## ZNF284 – Zinc finger protein 284, Homo sapiens

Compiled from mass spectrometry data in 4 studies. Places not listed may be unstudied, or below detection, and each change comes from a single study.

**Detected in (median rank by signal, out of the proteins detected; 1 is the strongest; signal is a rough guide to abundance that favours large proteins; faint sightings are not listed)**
- U2OS cells  rank 6100 of 8700 (1 study)

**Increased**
- doxycycline-induced AFG3L2 E408Q vs uninduced (DMSO) — human HEK cells with inducible His-tagged AFG3L2 — 1.9× (n=5)
- elesclomol with CuCl2 vs vehicle (DMSO) — human HT-1080 fibrosarcoma cells — 2.2× (n=3)

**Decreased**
- palbociclib (7 days) vs DMSO, in serum-containing medium — human MDA-MB-231 breast cancer cells — 1.7× (n=2)
- palbociclib (7 days) vs DMSO, serum-free medium for the last 24 h — human MDA-MB-231 breast cancer cells — 1.5× (n=3)